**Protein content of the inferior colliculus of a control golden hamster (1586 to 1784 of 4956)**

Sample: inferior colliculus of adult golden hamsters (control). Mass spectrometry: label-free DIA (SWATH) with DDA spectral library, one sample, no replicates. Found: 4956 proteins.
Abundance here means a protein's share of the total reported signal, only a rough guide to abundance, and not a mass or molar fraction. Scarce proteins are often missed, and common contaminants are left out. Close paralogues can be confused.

Ppp2r5d (Serine/threonine-protein phosphatase 2A 56 kDa regulatory subunit): 29 ppm; Sema7a (Semaphorin-7A): 29 ppm; Znrd2 (Protein ZNRD2): 29 ppm; Coasy (Bifunctional coenzyme A synthase): 29 ppm; Dhrs11 (Dehydrogenase/reductase SDR family member 11): 29 ppm; A0A1U8C2U1: 29 ppm; Hdlbp (Vigilin): 29 ppm; Camk1 (calcium/calmodulin-dependent protein kinase): 29 ppm; A0A1U8CY56: 29 ppm; Rap2b (Ras-related protein Rap-2): 29 ppm; Eif3i (Eukaryotic translation initiation factor 3 subunit I): 29 ppm; Agap1 (Arf-GAP with GTPase, ANK repeat and PH domain-containing protein 1 isoform X9): 29 ppm; Psmd14 (26S proteasome non-ATPase regulatory subunit 14): 29 ppm; A0A1U7QIV4: 29 ppm; Alg2 (Alpha-1,3/1,6-mannosyltransferase ALG2): 29 ppm; A0A1U7QGN5: 29 ppm; Ppp3cb (Serine/threonine-protein phosphatase): 29 ppm; A0A3Q0DA80: 29 ppm; Smap1 (Stromal membrane-associated protein 1 isoform X1): 28 ppm; Trappc4 (Trafficking protein particle complex subunit): 28 ppm; A0A3Q0D9I3: 28 ppm; A0A1U8BZA7: 28 ppm.
A0A1U8CQY6: 28 ppm; A0A1U8D1U9: 28 ppm; A0A3Q0D5F1: 28 ppm; Abcb7 (Iron-sulfur clusters transporter ABCB7, mitochondrial): 28 ppm; Pex5l (PEX5-related protein): 28 ppm; Rmnd1 (Required for Meiotic Nuclear division protein 1 homolog): 28 ppm; ITIH3 (Inter-alpha-trypsin inhibitor heavy chain H3): 28 ppm; Dmd (Dystrophin): 28 ppm; Klc4 (Kinesin light chain): 28 ppm; Hddc2 (5'-deoxynucleotidase HDDC2): 28 ppm; Isca2 (Iron-sulfur cluster assembly 2 homolog, mitochondrial): 28 ppm; Coq5 (2-methoxy-6-polyprenyl-1,4-benzoquinol methylase, mitochondrial): 28 ppm; A0A1U8D311: 28 ppm; Pfas (Phosphoribosylformylglycinamidine synthase): 28 ppm; Snrpd2 (Small nuclear ribonucleoprotein Sm D2): 28 ppm; Stub1 (E3 ubiquitin-protein ligase CHIP): 28 ppm; A0A1U8C6W1: 28 ppm; Psmd7 (26S proteasome non-ATPase regulatory subunit 7): 28 ppm; A0A1U8BRN3: 28 ppm; A0A1U8CKR7: 27 ppm; A0A3Q0D2C7: 27 ppm; A0A3Q0DFP7: 27 ppm.
A0A3Q0D053: 27 ppm; A0A1U7QL26: 27 ppm; Rpl17 (Large ribosomal subunit protein uL22): 27 ppm; Tspan2 (Tetraspanin): 27 ppm; Iqsec3 (IQ motif and SEC7 domain-containing protein 3): 27 ppm; A0A3Q0D085: 27 ppm; Cul1 (Cullin-1): 27 ppm; Gpx4 (Glutathione peroxidase): 27 ppm; Snph (Syntaphilin isoform X2): 27 ppm; Sh3gl3 (Endophilin-A3 isoform X2): 27 ppm; Gripap1 (GRIP1-associated protein 1 isoform X2): 27 ppm; Itih5 (Inter-alpha-trypsin inhibitor heavy chain H5 isoform X1): 27 ppm; A0A1U7QI57: 27 ppm; Fech (Ferrochelatase): 27 ppm; A0A3Q0CJS9: 27 ppm; Rbbp7 (Histone-binding protein RBBP7): 27 ppm; Cpt1a (Carnitine O-palmitoyltransferase 1, liver isoform): 27 ppm; Rab35 (Ras-related protein Rab-35): 27 ppm; Stxbp3 (Syntaxin-binding protein 3): 27 ppm; Ssbp1 (Single-stranded DNA-binding protein): 27 ppm; A0A3Q0CFW1: 27 ppm; Btf3l4 (Transcription factor BTF3): 27 ppm.
A0A1U7QXU1: 27 ppm; Capn1 (Calpain-1 catalytic subunit): 27 ppm; Hsdl1 (Inactive hydroxysteroid dehydrogenase-like protein 1): 26 ppm; Baiap3 (BAI1-associated protein 3): 26 ppm; Ccar2 (Cell cycle and apoptosis regulator protein 2 isoform X2): 26 ppm; Csde1 (Cold shock domain-containing protein E1): 26 ppm; Kifc3 (Kinesin-like protein): 26 ppm; Sypl1 (Synaptophysin-like protein 1): 26 ppm; A0A3Q0D8K2: 26 ppm; Brsk2 (Serine/threonine-protein kinase BRSK2 isoform X5): 26 ppm; A0A3Q0D6F0: 26 ppm; A0A1U7Q704: 26 ppm; Farsa (Phenylalanine--tRNA ligase alpha subunit): 26 ppm; Lgi2 (Leucine-rich repeat LGI family member 2): 26 ppm; Anln (Anillin): 26 ppm; Tbce (Tubulin-specific chaperone E): 26 ppm; Hdac6 (Protein deacetylase HDAC6): 26 ppm; Abcb8 (Mitochondrial potassium channel ATP-binding subunit): 26 ppm; A0A3Q0CV77: 26 ppm; Plekha7 (Pleckstrin homology domain-containing family A member 7 isoform X8): 26 ppm; Coro1a (Coronin): 26 ppm; Tpr (Nucleoprotein TPR): 26 ppm.
Crppa (D-ribitol-5-phosphate cytidylyltransferase): 26 ppm; Nln (Neurolysin, mitochondrial): 26 ppm; Ap3s1 (AP-3 complex subunit sigma-1 isoform X2): 26 ppm; LOC101829615 (Large ribosomal subunit protein eL33): 26 ppm; A0A1U7Q3Y2: 26 ppm; Stxbp6 (Syntaxin-binding protein 6): 26 ppm; A0A3Q0CS45: 26 ppm; Klhl22 (Kelch-like protein 22): 26 ppm; A0A3Q0D9D3: 26 ppm; Tmem33 (Transmembrane protein 33 isoform X2): 26 ppm; Dazap1 (LOW QUALITY PROTEIN: DAZ-associated protein 1): 26 ppm; Wdr13 (WD repeat-containing protein 13): 26 ppm; Stxbp5l (Syntaxin-binding protein 5-like): 25 ppm; A0A1U8BLE4: 25 ppm; Abhd11 (sn-1-specific diacylglycerol lipase ABHD11): 25 ppm; A0A3Q0DAJ9: 25 ppm; Twf1 (Twinfilin-1): 25 ppm; A0A3Q0CVG4: 25 ppm; Tagln (Transgelin): 25 ppm; A0A1U7R9E2: 25 ppm; A0A3Q0DB47: 25 ppm; Oga (Protein O-GlcNAcase): 25 ppm.
Dcakd (Dephospho-CoA kinase domain-containing protein): 25 ppm; Cbs (Cystathionine beta-synthase): 25 ppm; A0A1U7QII8: 25 ppm; Grhpr (Glyoxylate reductase/hydroxypyruvate reductase): 25 ppm; Aimp1 (Aminoacyl tRNA synthase complex-interacting multifunctional protein 1 isoform X2): 25 ppm; Qars1 (Glutamine--tRNA ligase): 25 ppm; Arhgef2 (Rho guanine nucleotide exchange factor 2): 25 ppm; A0A1U7QW47: 25 ppm; Bclaf1 (Bcl-2-associated transcription factor 1 isoform X2): 25 ppm; A0A3Q0CXK4: 25 ppm; A0A1U7QN21: 25 ppm; A0A3Q0D6G3: 25 ppm; Cdk17 (cyclin-dependent kinase): 25 ppm; A0A3Q0CJP4: 25 ppm; LOC101825201 (Holocytochrome c-type synthase): 25 ppm; Miga2 (Mitoguardin 2): 25 ppm; A0A1U8CPM1: 25 ppm; A0A3Q0D0V6: 24 ppm; A0A3Q0CUC8: 24 ppm; Magi1 (Membrane-associated guanylate kinase, WW and PDZ domain-containing protein 1): 24 ppm; Elmo2 (Engulfment and cell motility protein 2): 24 ppm; Mtmr9 (Myotubularin-related protein 9): 24 ppm.
Grin1 (Glutamate receptor): 24 ppm; Eif3d (Eukaryotic translation initiation factor 3 subunit D): 24 ppm; A0A3Q0CHS2: 24 ppm; LOC101841486 (UDP-glucuronosyltransferase): 24 ppm; A0A3Q0CW64: 24 ppm; A0A3Q0D870: 24 ppm; A0A3Q0D7P4: 24 ppm; Stx1a (Syntaxin-1A): 24 ppm; Brk1 (Protein BRICK1): 24 ppm; Gnl1 (Guanine nucleotide-binding protein-like 1): 24 ppm; Rab22a (Ras-related protein Rab-22A isoform X2): 24 ppm; A0A1U7QV43: 24 ppm; LOC101830383 (AH receptor-interacting protein): 24 ppm; Ppfia3 (Liprin-alpha-3 isoform X1): 24 ppm; Echdc1 (Ethylmalonyl-CoA decarboxylase): 24 ppm; Gabrb3 (Gamma-aminobutyric acid receptor subunit beta-3 isoform X1): 24 ppm; Cbx3 (Chromobox protein homolog 3 isoform X1): 24 ppm; A0A3Q0DF02: 24 ppm; A0A3Q0CQ14: 24 ppm; Vbp1 (Prefoldin subunit 3): 24 ppm; Vps51 (Vacuolar protein sorting-associated protein 51 homolog): 24 ppm; Sarm1 (NAD(+) hydrolase SARM1): 24 ppm.
Erc2 (ERC protein 2 isoform X8): 24 ppm; LOC101836120 (Pseudouridine-5'-phosphatase): 24 ppm; Ppif (Peptidyl-prolyl cis-trans isomerase): 24 ppm; LOC101842364 (Actin, muscle): 24 ppm; LOC101841984 (Synaptojanin-2-binding protein): 24 ppm; Bcam (Basal cell adhesion molecule): 24 ppm; Rap1gap2 (Rap1 GTPase-activating protein 2 isoform X1): 24 ppm; A0A3Q0DAU4: 23 ppm; A0A1U7QXZ8: 23 ppm; Eif4g1 (Eukaryotic translation initiation factor 4 gamma 1): 23 ppm; Hmgb2 (High mobility group protein B2): 23 ppm; A0A3Q0D1R2: 23 ppm; Lrrc8a (Volume-regulated anion channel subunit LRRC8A): 23 ppm; A0A3Q0D9W8: 23 ppm; Lss (Terpene cyclase/mutase family member): 23 ppm; Csad (Cysteine sulfinic acid decarboxylase isoform X1): 23 ppm; A0A3Q0D2E9: 23 ppm; Bag5 (BAG family molecular chaperone regulator 5): 23 ppm; A0A1U8BSC4: 23 ppm; Iah1 (Isoamyl acetate-hydrolyzing esterase 1 homolog): 23 ppm; A0A3Q0D0T5: 23 ppm; Nup205 (Nuclear pore complex protein Nup205 isoform X5): 23 ppm.
LOC101833817 (ATP-binding cassette sub-family F member 2): 23 ppm; A0A3Q0DAU0: 23 ppm; Ddx6 (Probable ATP-dependent RNA helicase DDX6): 23 ppm; Adam10 (Disintegrin and metalloproteinase domain-containing protein 10): 23 ppm; Gria1 (Glutamate receptor): 23 ppm; A0A3Q0D7E5: 23 ppm; Hars2 (histidine--tRNA ligase): 23 ppm; Pnpt1 (Polyribonucleotide nucleotidyltransferase 1, mitochondrial): 23 ppm; A0A3Q0CDP1: 23 ppm; A0A1U7R651: 23 ppm; Ykt6 (Synaptobrevin homolog YKT6): 23 ppm; Numa1 (Nuclear mitotic apparatus protein 1 isoform X1): 23 ppm; Kcnab3 (Voltage-gated potassium channel subunit beta-3): 23 ppm; Tbrg4 (FAST kinase domain-containing protein 4): 23 ppm; Sec22b (Vesicle-trafficking protein SEC22b): 23 ppm; A0A1U8C3N6: 23 ppm; LOC101834406 (Phospholysine phosphohistidine inorganic pyrophosphate phosphatase): 23 ppm; Carhsp1 (Calcium-regulated Heat-stable protein 1): 23 ppm; Stt3a (Dolichyl-diphosphooligosaccharide--protein glycosyltransferase subunit STT3A): 23 ppm; Rps17 (Small ribosomal subunit protein eS17): 23 ppm; A0A3Q0CYR2: 23 ppm; Ptpn23 (Tyrosine-protein phosphatase non-receptor type 23): 23 ppm.
Naxd (ATP-dependent (S)-NAD(P)H-hydrate dehydratase): 23 ppm.